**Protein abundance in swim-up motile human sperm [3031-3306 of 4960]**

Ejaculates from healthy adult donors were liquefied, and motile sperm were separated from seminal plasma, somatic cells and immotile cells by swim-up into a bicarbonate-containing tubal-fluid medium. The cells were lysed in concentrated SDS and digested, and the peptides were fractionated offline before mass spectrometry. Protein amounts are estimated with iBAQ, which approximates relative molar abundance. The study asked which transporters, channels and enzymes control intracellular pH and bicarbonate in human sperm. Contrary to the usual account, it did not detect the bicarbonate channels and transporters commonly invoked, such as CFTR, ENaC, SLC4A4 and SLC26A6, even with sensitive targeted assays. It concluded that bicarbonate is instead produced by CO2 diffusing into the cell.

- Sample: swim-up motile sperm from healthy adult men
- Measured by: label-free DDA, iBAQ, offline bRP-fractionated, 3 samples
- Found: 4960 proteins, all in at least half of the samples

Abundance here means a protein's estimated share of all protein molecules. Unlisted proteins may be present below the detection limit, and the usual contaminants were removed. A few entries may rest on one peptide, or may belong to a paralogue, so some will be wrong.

Rank,Symbol,Accession,Description,Amount (ppm)
3031,PIP5K1A,Q99755,Phosphatidylinositol 4-phosphate 5-kinase type-1 alpha,8.4
3032,TMUB1,Q9BVT8,Transmembrane and ubiquitin-like domain-containing protein 1,8.4
3033,FIBP,O43427,Acidic fibroblast growth factor intracellular-binding protein,8.4
3034,ERAP1,Q9NZ08,Endoplasmic reticulum aminopeptidase 1,8.4
3035,MMS19,Q96T76,MMS19 nucleotide excision repair protein homolog,8.4
3036,MRI1,Q9BV20,Methylthioribose-1-phosphate isomerase,8.4
3037,DHX57,Q6P158,Putative ATP-dependent RNA helicase DHX57,8.3
3038,DXO,O77932,Decapping and exoribonuclease protein,8.3
3039,NMD3,Q96D46,60S ribosomal export protein NMD3,8.3
3040,STK26,Q9P289,Serine/threonine-protein kinase 26,8.3
3041,SLC44A2,Q8IWA5,Choline transporter-like protein 2,8.3
3042,PFDN6,O15212,Prefoldin subunit 6,8.3
3043,MKRN2,Q9H000,E3 ubiquitin-protein ligase makorin-2,8.3
3044,DNAJC13,O75165,DnaJ homolog subfamily C member 13,8.3
3045,AP1M2,Q9Y6Q5,AP-1 complex subunit mu-2,8.3
3046,ALDH18A1,P54886,Delta-1-pyrroline-5-carboxylate synthase,8.3
3047,MYO1B,O43795,Unconventional myosin-Ib,8.3
3048,CYLD,Q9NQC7,Ubiquitin carboxyl-terminal hydrolase CYLD,8.3
3049,CCDC168,Q8NDH2,Leucine-rich repeat transmembrane protein CCDC168,8.3
3050,FNTB,P49356,Protein farnesyltransferase subunit beta,8.3
3051,TAOK3,Q9H2K8,Serine/threonine-protein kinase TAO3,8.3
3052,GNG12,Q9UBI6,Guanine nucleotide-binding protein G(I)/G(S)/G(O) subunit gamma-12,8.2
3053,CAMK1,Q14012,Calcium/calmodulin-dependent protein kinase type 1,8.2
3054,ASL,P04424,Argininosuccinate lyase,8.2
3055,MARCHF11,A6NNE9,E3 ubiquitin-protein ligase MARCHF11,8.2
3056,LRRC20,Q8TCA0,Leucine-rich repeat-containing protein 20,8.2
3057,HSF2BP,O75031,Heat shock factor 2-binding protein,8.2
3058,IMPDH1,P20839,Inosine-5'-monophosphate dehydrogenase 1,8.2
3059,MT-ND2,P03891,NADH-ubiquinone oxidoreductase chain 2,8.2
3060,DNAJC7,Q99615,DnaJ homolog subfamily C member 7,8.2
3061,PIGU,Q9H490,GPI-anchor transamidase component PIGU,8.2
3062,GM2A,P17900,Ganglioside GM2 activator,8.2
3063,WDR88,Q6ZMY6,WD repeat-containing protein 88,8.2
3064,PPP2R5C,Q13362,Serine/threonine-protein phosphatase 2A 56 kDa regulatory subunit gamma isoform,8.1
3065,LPIN1,Q14693,Phosphatidate phosphatase LPIN1,8.1
3066,PI4K2A,Q9BTU6,Phosphatidylinositol 4-kinase type 2-alpha,8.1
3067,MTRES1,Q9P0P8,Mitochondrial transcription rescue factor 1,8.1
3068,CRBN,Q96SW2,Protein cereblon,8.1
3069,TRAM2,Q15035,Translocating chain-associated membrane protein 2,8.1
3070,AURKAIP1,Q9NWT8,Small ribosomal subunit protein mS38,8.1
3071,RALGAPB,Q86X10,Ral GTPase-activating protein subunit beta,8.1
3072,SRSF6/SRSF4,Q13247,Serine/arginine-rich splicing factor 6,8.1
3073,SPACA6,W5XKT8,Sperm acrosome membrane-associated protein 6,8.1
3074,TM6SF1,Q9BZW5,Transmembrane 6 superfamily member 1,8
3075,BET1L,Q9NYM9,BET1-like protein,8
3076,TOM1L1,O75674,TOM1-like protein 1,8
3077,PPP1R36,Q96LQ0,Protein phosphatase 1 regulatory subunit 36,8
3078,SLC25A25,Q6KCM7,Mitochondrial adenyl nucleotide antiporter SLC25A25,8
3079,STX16,O14662,Syntaxin-16,8
3080,BGN,P21810,Biglycan,8
3081,MOB1A/MOB1B,Q9H8S9,MOB kinase activator 1A,8
3082,WDR41,Q9HAD4,WD repeat-containing protein 41,8
3083,PPM1E,Q8WY54,Protein phosphatase 1E,7.9
3084,MRPS21,P82921,Small ribosomal subunit protein bS21m,7.9
3085,SYTL4,Q96C24,Synaptotagmin-like protein 4,7.9
3086,ANXA13,P27216,Annexin A13,7.9
3087,DHH,O43323,Desert hedgehog protein,7.9
3088,PLA2G7,Q13093,Platelet-activating factor acetylhydrolase,7.9
3089,TES,Q9UGI8,Testin,7.9
3090,UAP1L1,Q3KQV9,UDP-N-acetylhexosamine pyrophosphorylase-like protein 1,7.9
3091,YIF1B,Q5BJH7,Protein YIF1B,7.9
3092,RRAGC,Q9HB90,Ras-related GTP-binding protein C,7.9
3093,PLS1,Q14651,Plastin-1,7.8
3094,RAB22A,Q9UL26,Ras-related protein Rab-22A,7.8
3095,EPHA6,Q9UF33,Ephrin type-A receptor 6,7.8
3096,EXOC5,O00471,Exocyst complex component 5,7.8
3097,CORO7,P57737,Coronin-7,7.8
3098,GAS6,Q14393,Growth arrest-specific protein 6,7.8
3099,PPT1,P50897,Palmitoyl-protein thioesterase 1,7.8
3100,TIMP2,P16035,Metalloproteinase inhibitor 2,7.8
3101,NMRAL1,Q9HBL8,NmrA-like family domain-containing protein 1,7.8
3102,PCCB,P05166,"Propionyl-CoA carboxylase beta chain, mitochondrial",7.8
3103,UBLCP1,Q8WVY7,Ubiquitin-like domain-containing CTD phosphatase 1,7.8
3104,RAB25,P57735,Ras-related protein Rab-25,7.8
3105,TRA2A,Q13595,Transformer-2 protein homolog alpha,7.8
3106,MYLK,Q15746,"Myosin light chain kinase, smooth muscle",7.8
3107,PPID,Q08752,Peptidyl-prolyl cis-trans isomerase D,7.8
3108,CHMP3,Q9Y3E7,Charged multivesicular body protein 3,7.8
3109,IMPACT,Q9P2X3,Protein IMPACT,7.8
3110,ACSL5,Q9ULC5,Long-chain-fatty-acid--CoA ligase 5,7.7
3111,PACSIN2,Q9UNF0,Protein kinase C and casein kinase substrate in neurons protein 2,7.7
3112,UQCC5,Q8WVI0,Ubiquinol-cytochrome c reductase complex assembly factor 5,7.7
3113,MRPS7,Q9Y2R9,Small ribosomal subunit protein uS7m,7.7
3114,SPOCK1,Q08629,Testican-1,7.7
3115,LRRC1,Q9BTT6,Leucine-rich repeat-containing protein 1,7.7
3116,ZW10,O43264,Centromere/kinetochore protein zw10 homolog,7.7
3117,OXR1,Q8N573,Oxidation resistance protein 1,7.7
3118,TTC21B,Q7Z4L5,Tetratricopeptide repeat protein 21B,7.7
3119,SNX30,Q5VWJ9,Sorting nexin-30,7.7
3120,TRIP12,Q14669,E3 ubiquitin-protein ligase TRIP12,7.7
3121,DDX43,Q9NXZ2,Probable ATP-dependent RNA helicase DDX43,7.7
3122,PPP3R2,Q96LZ3,Calcineurin subunit B type 2,7.7
3123,CUL1,Q13616,Cullin-1,7.6
3124,TIMM29,Q9BSF4,Mitochondrial import inner membrane translocase subunit Tim29,7.6
3125,CLNS1A,P54105,Methylosome subunit pICln,7.6
3126,COIL,P38432,Coilin,7.6
3127,DPP8,Q6V1X1,Dipeptidyl peptidase 8,7.6
3128,ZDHHC19,Q8WVZ1,Palmitoyltransferase ZDHHC19,7.6
3129,EXOC2,Q96KP1,Exocyst complex component 2,7.6
3130,GIMAP5,Q96F15,GTPase IMAP family member 5,7.5
3131,TPST1,O60507,Protein-tyrosine sulfotransferase 1,7.5
3132,ANKRD13A,Q8IZ07,Ankyrin repeat domain-containing protein 13A,7.5
3133,AP4M1,O00189,AP-4 complex subunit mu-1,7.5
3134,PRSS38,A1L453,Serine protease 38,7.5
3135,SORBS3,O60504,Vinexin,7.5
3136,SSH3,Q8TE77,Protein phosphatase Slingshot homolog 3,7.5
3137,BNIP3L,O60238,BCL2/adenovirus E1B 19 kDa protein-interacting protein 3-like,7.5
3138,RASSF2,P50749,Ras association domain-containing protein 2,7.5
3139,WARS2,Q9UGM6,"Tryptophan--tRNA ligase, mitochondrial",7.5
3140,NHERF1,O14745,Na(+)/H(+) exchange regulatory cofactor NHE-RF1,7.5
3141,GEMIN2,O14893,Gem-associated protein 2,7.5
3142,SLC17A5,Q9NRA2,Sialin,7.5
3143,MRPS17,Q9Y2R5,Small ribosomal subunit protein uS17m,7.5
3144,C3orf33,Q6P1S2,Protein C3orf33,7.5
3145,ABHD16B,Q9H3Z7,ABHD16B,7.5
3146,NUP133,Q8WUM0,Nuclear pore complex protein Nup133,7.5
3147,TM7SF2,O76062,Delta(14)-sterol reductase TM7SF2,7.5
3148,RANBP9,Q96S59,Ran-binding protein 9,7.5
3149,SCFD2,Q8WU76,Sec1 family domain-containing protein 2,7.4
3150,PCYOX1L,Q8NBM8,Prenylcysteine oxidase 1-like,7.4
3151,MTTP,P55157,Microsomal triglyceride transfer protein large subunit,7.4
3152,SGPL1,O95470,Sphingosine-1-phosphate lyase 1,7.4
3153,ATP13A1,Q9HD20,Endoplasmic reticulum transmembrane helix translocase,7.4
3154,GHDC,Q8N2G8,GH3 domain-containing protein,7.4
3155,UBA5,Q9GZZ9,Ubiquitin-like modifier-activating enzyme 5,7.4
3156,ABI2,Q9NYB9,Abl interactor 2,7.4
3157,PARL,Q9H300,"Presenilin-associated rhomboid-like protein, mitochondrial",7.4
3158,LIAS,O43766,"Lipoyl synthase, mitochondrial",7.4
3159,COA3,Q9Y2R0,"Cytochrome c oxidase assembly factor 3 homolog, mitochondrial",7.3
3160,CAMLG,P49069,Guided entry of tail-anchored proteins factor CAMLG,7.3
3161,IFT172,Q9UG01,Intraflagellar transport protein 172 homolog,7.3
3162,FAH,P16930,Fumarylacetoacetase,7.3
3163,POLDIP2,Q9Y2S7,Polymerase delta-interacting protein 2,7.3
3164,CTH,P32929,Cystathionine gamma-lyase,7.3
3165,LARP1,Q6PKG0,La-related protein 1,7.3
3166,MAIP1,Q8WWC4,"m-AAA protease-interacting protein 1, mitochondrial",7.2
3167,ATP6V1F,Q16864,V-type proton ATPase subunit F,7.2
3168,COBL,O75128,Protein cordon-bleu,7.2
3169,PDE11A,Q9HCR9,"Dual 3',5'-cyclic-AMP and -GMP phosphodiesterase 11A",7.2
3170,AP3B1,O00203,AP-3 complex subunit beta-1,7.2
3171,BRCC3,P46736,Lys-63-specific deubiquitinase BRCC36,7.2
3172,PDCD4,Q53EL6,Programmed cell death protein 4,7.2
3173,MIA3,Q5JRA6,Transport and Golgi organization protein 1 homolog,7.2
3174,PIGR,P01833,Polymeric immunoglobulin receptor,7.2
3175,AXDND1,Q5T1B0,Axonemal dynein light chain domain-containing protein 1,7.2
3176,HNRNPF,P52597,Heterogeneous nuclear ribonucleoprotein F,7.1
3177,PPCDC,Q96CD2,Phosphopantothenoylcysteine decarboxylase,7.1
3178,SHROOM3,Q8TF72,Protein Shroom3,7.1
3179,NAALAD2,Q9Y3Q0,N-acetylated-alpha-linked acidic dipeptidase 2,7.1
3180,ZPR1,O75312,Zinc finger protein ZPR1,7.1
3181,UBE2A,P49459,Ubiquitin-conjugating enzyme E2 A,7.1
3182,SNX27,Q96L92,Sorting nexin-27,7.1
3183,CERS2,Q96G23,Ceramide synthase 2,7
3184,DCAF8L2,P0C7V8,DDB1- and CUL4-associated factor 8-like protein 2,7
3185,CXorf51B/CXorf51A,P0DPH9,Uncharacterized protein CXorf51B,7
3186,WFDC3,Q8IUB2,WAP four-disulfide core domain protein 3,7
3187,RNF151,Q2KHN1,RING finger protein 151,7
3188,GARIN2,Q8N9W8,Golgi-associated RAB2 interactor protein 2,7
3189,CENPV,Q7Z7K6,Centromere protein V,7
3190,TRAPPC1,Q9Y5R8,Trafficking protein particle complex subunit 1,7
3191,AHCYL2,Q96HN2,Adenosylhomocysteinase 3,7
3192,MAP2K4,P45985,Dual specificity mitogen-activated protein kinase kinase 4,6.9
3193,SF3B3,Q15393,Splicing factor 3B subunit 3,6.9
3194,SOD3,P08294,Extracellular superoxide dismutase [Cu-Zn],6.9
3195,KCMF1,Q9P0J7,E3 ubiquitin-protein ligase KCMF1,6.9
3196,USP11,P51784,Ubiquitin carboxyl-terminal hydrolase 11,6.9
3197,EGFLAM,Q63HQ2,Pikachurin,6.9
3198,CRNN,Q9UBG3,Cornulin,6.9
3199,PDCL2,Q8N4E4,Phosducin-like protein 2,6.9
3200,HNRNPM,P52272,Heterogeneous nuclear ribonucleoprotein M,6.9
3201,POLG2,Q9UHN1,DNA polymerase subunit gamma-2,6.9
3202,SNRPB/SNRPN,P14678,Small nuclear ribonucleoprotein-associated proteins B and B',6.9
3203,NWD1,Q149M9,NACHT domain- and WD repeat-containing protein 1,6.9
3204,PTBP1,P26599,Polypyrimidine tract-binding protein 1,6.9
3205,UBXN4,Q92575,UBX domain-containing protein 4,6.9
3206,NAA20,P61599,N-alpha-acetyltransferase 20,6.9
3207,CNBP,P62633,CCHC-type zinc finger nucleic acid binding protein,6.8
3208,VAC14,Q08AM6,Protein VAC14 homolog,6.8
3209,MOV10,Q9HCE1,Helicase MOV-10,6.8
3210,SRPRA,P08240,Signal recognition particle receptor subunit alpha,6.8
3211,ARFGAP3,Q9NP61,ADP-ribosylation factor GTPase-activating protein 3,6.8
3212,U2AF1/U2AF1L4,Q01081,Splicing factor U2AF 35 kDa subunit,6.8
3213,AGPAT2,O15120,1-acyl-sn-glycerol-3-phosphate acyltransferase beta,6.8
3214,IFT74,Q96LB3,Intraflagellar transport protein 74 homolog,6.8
3215,CASP3,P42574,Caspase-3,6.8
3216,CRYGD,P07320,Gamma-crystallin D,6.8
3217,SLC30A3,Q99726,Probable proton-coupled zinc antiporter SLC30A3,6.8
3218,WBP2,Q969T9,WW domain-binding protein 2,6.8
3219,IPO9,Q96P70,Importin-9,6.8
3220,PEX14,O75381,Peroxisomal membrane protein PEX14,6.8
3221,BABAM1,Q9NWV8,BRISC and BRCA1-A complex member 1,6.8
3222,ZDHHC20,Q5W0Z9,Palmitoyltransferase ZDHHC20,6.8
3223,HSPA13,P48723,Heat shock 70 kDa protein 13,6.8
3224,COG3,Q96JB2,Conserved oligomeric Golgi complex subunit 3,6.8
3225,NMB,P08949,Neuromedin-B,6.7
3226,GAPVD1,Q14C86,GTPase-activating protein and VPS9 domain-containing protein 1,6.7
3227,FAM210A,Q96ND0,Protein FAM210A,6.7
3228,LRPPRC,P42704,"Leucine-rich PPR motif-containing protein, mitochondrial",6.7
3229,RHPN2,Q8IUC4,Rhophilin-2,6.7
3230,BACH1,O14867,Transcription regulator protein BACH1,6.7
3231,ENTR1,Q96C92,Endosome-associated-trafficking regulator 1,6.7
3232,MACROD1,Q9BQ69,ADP-ribose glycohydrolase MACROD1,6.7
3233,WDFY1,Q8IWB7,WD repeat and FYVE domain-containing protein 1,6.7
3234,BROX,Q5VW32,BRO1 domain-containing protein BROX,6.7
3235,TMEM87A,Q8NBN3,Transmembrane protein 87A,6.6
3236,ACTL6A,O96019,Actin-like protein 6A,6.6
3237,POLR2C,P19387,DNA-directed RNA polymerase II subunit RPB3,6.6
3238,ARHGAP1,Q07960,Rho GTPase-activating protein 1,6.6
3239,CCDC60,Q8IWA6,Coiled-coil domain-containing protein 60,6.6
3240,CAD,P27708,Multifunctional protein CAD,6.6
3241,SLC12A9,Q9BXP2,Solute carrier family 12 member 9,6.6
3242,MIEN1,Q9BRT3,Migration and invasion enhancer 1,6.6
3243,HEXB,P07686,Beta-hexosaminidase subunit beta,6.6
3244,FAM47A,Q5JRC9,Protein FAM47A,6.6
3245,UBE2H,P62256,Ubiquitin-conjugating enzyme E2 H,6.6
3246,EXOC7,Q9UPT5,Exocyst complex component 7,6.6
3247,NIBAN2,Q96TA1,Protein Niban 2,6.6
3248,WDR93,Q6P2C0,WD repeat-containing protein 93,6.6
3249,TMEM230,Q96A57,Transmembrane protein 230,6.6
3250,AMY2B/AMY2A,P19961,Alpha-amylase 2B,6.6
3251,NPIPB15,A6NHN6,Nuclear pore complex-interacting protein family member B15,6.6
3252,SEC23B,Q15437,Protein transport protein Sec23B,6.6
3253,SRP54,P61011,Signal recognition particle subunit SRP54,6.6
3254,TFRC,P02786,Transferrin receptor protein 1,6.6
3255,MFI,Q8NCR3,Protein MFI,6.5
3256,TTC16,Q8NEE8,Tetratricopeptide repeat protein 16,6.5
3257,SAAL1,Q96ER3,Protein SAAL1,6.5
3258,HSFX4/HSFX3,A0A1B0GTS1,"Heat shock transcription factor, X-linked member 4",6.5
3259,C15orf40,Q8WUR7,UPF0235 protein C15orf40,6.5
3260,FITM2,Q8N6M3,Acyl-coenzyme A diphosphatase FITM2,6.5
3261,ADISSP,Q9GZN8,Adipose-secreted signaling protein,6.5
3262,GGA1,Q9UJY5,ADP-ribosylation factor-binding protein GGA1,6.5
3263,CSK,P41240,Tyrosine-protein kinase CSK,6.5
3264,RAB3IP,Q96QF0,Rab-3A-interacting protein,6.5
3265,MTIF3,Q9H2K0,"Translation initiation factor IF-3, mitochondrial",6.5
3266,HACE1,Q8IYU2,E3 ubiquitin-protein ligase HACE1,6.5
3267,PLCD4,Q9BRC7,"1-phosphatidylinositol 4,5-bisphosphate phosphodiesterase delta-4",6.5
3268,MOCS3,O95396,Adenylyltransferase and sulfurtransferase MOCS3,6.4
3269,XPO6,Q96QU8,Exportin-6,6.4
3270,MRRF,Q96E11,"Ribosome-recycling factor, mitochondrial",6.4
3271,SDCBP,O00560,Syntenin-1,6.4
3272,SLC27A1,Q6PCB7,Long-chain fatty acid transport protein 1,6.4
3273,ABCD3,P28288,ATP-binding cassette sub-family D member 3,6.4
3274,GRIN3B,O60391,"Glutamate receptor ionotropic, NMDA 3B",6.4
3275,LUM,P51884,Lumican,6.4
3276,SERPINH1,P50454,Serpin H1,6.4
3277,PTBP2,Q9UKA9,Polypyrimidine tract-binding protein 2,6.4
3278,RALGPS2,Q86X27,Ras-specific guanine nucleotide-releasing factor RalGPS2,6.4
3279,OCRL,Q01968,Inositol polyphosphate 5-phosphatase OCRL,6.4
3280,MAGOHB/MAGOH,Q96A72,Protein mago nashi homolog 2,6.4
3281,RPS6KA1,Q15418,Ribosomal protein S6 kinase alpha-1,6.4
3282,RXYLT1,Q9Y2B1,Ribitol-5-phosphate xylosyltransferase 1,6.3
3283,MYH13,Q9UKX3,Myosin-13,6.3
3284,AGK,Q53H12,"Acylglycerol kinase, mitochondrial",6.3
3285,RBKS,Q9H477,Ribokinase,6.3
3286,BCS1L,Q9Y276,Mitochondrial chaperone BCS1,6.3
3287,MDM1,Q8TC05,Nuclear protein MDM1,6.3
3288,PTEN,P60484,"Phosphatidylinositol 3,4,5-trisphosphate 3-phosphatase and dual-specificity protein phosphatase PTEN",6.3
3289,SELENOO,Q9BVL4,"Protein adenylyltransferase SelO, mitochondrial",6.3
3290,ANO10,Q9NW15,Anoctamin-10,6.3
3291,LMNTD1,Q8N9Z9,Lamin tail domain-containing protein 1,6.3
3292,NAT1,P18440,Arylamine N-acetyltransferase 1,6.3
3293,BBS9,Q3SYG4,Protein PTHB1,6.3
3294,RARS2,Q5T160,"Probable arginine--tRNA ligase, mitochondrial",6.3
3295,GTPBP1,O00178,GTP-binding protein 1,6.3
3296,TMEM63B,Q5T3F8,Mechanosensitive cation channel TMEM63B,6.2
3297,CEP57,Q86XR8,Centrosomal protein of 57 kDa,6.2
3298,TTC1,Q99614,Tetratricopeptide repeat protein 1,6.2
3299,GSTA2/GSTA1/GSTA3/…,P09210,Glutathione S-transferase A2,6.2
3300,PRKDC,P78527,DNA-dependent protein kinase catalytic subunit,6.2
3301,RMND5B,Q96G75,E3 ubiquitin-protein transferase RMND5B,6.2
3302,USP6NL,Q92738,USP6 N-terminal-like protein,6.2
3303,CAB39L,Q9H9S4,Calcium-binding protein 39-like,6.2
3304,GALK2,Q01415,N-acetylgalactosamine kinase,6.2
3305,NOXRED1,Q6NXP6,NADP-dependent oxidoreductase domain-containing protein 1,6.2
3306,PLEKHB1,Q9UF11,Pleckstrin homology domain-containing family B member 1,6.2